Mfsd4b1 Sodium-dependent glucose transporter 1A in Mus musculus

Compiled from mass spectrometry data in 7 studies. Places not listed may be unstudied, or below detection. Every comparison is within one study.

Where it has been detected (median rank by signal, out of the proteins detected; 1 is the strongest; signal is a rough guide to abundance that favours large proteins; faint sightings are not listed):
• kidney; #2200 of 6700 (7 studies, 1400 to 3400)

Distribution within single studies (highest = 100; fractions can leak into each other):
• kidney 100, liver 9, brain 2
• kidney 100, liver 14, brain 8

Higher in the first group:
• kidney of C57BL/6J mice | 4 weeks vs 1 week of age | 3.3-fold (n=10)

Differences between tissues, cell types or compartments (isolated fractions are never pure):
• Mus musculus | kidney vs brain | 40-fold higher (n=2)
• Mus musculus | kidney vs brain | 13-fold higher (n=2)